## Bos taurus NT5DC2, 5'-nucleotidase domain containing 2

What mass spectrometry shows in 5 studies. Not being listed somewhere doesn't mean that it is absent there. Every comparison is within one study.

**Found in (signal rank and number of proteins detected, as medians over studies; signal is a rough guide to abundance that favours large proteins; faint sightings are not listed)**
- granulosa cells [no. 1300 of 4100 (1 study)]
- cumulus cells [no. 1100 of 2100 (1 study)]
- anterior pituitary [no. 2400 of 3800 (1 study)]
- myoblasts [no. 3200 of 4800 (1 study)]

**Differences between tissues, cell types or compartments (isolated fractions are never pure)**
- outer cortex region 1 vs outer cortex region 2 — soluble fraction of lens cortex fiber cells from bovine lenses — 3.5x higher (n=4)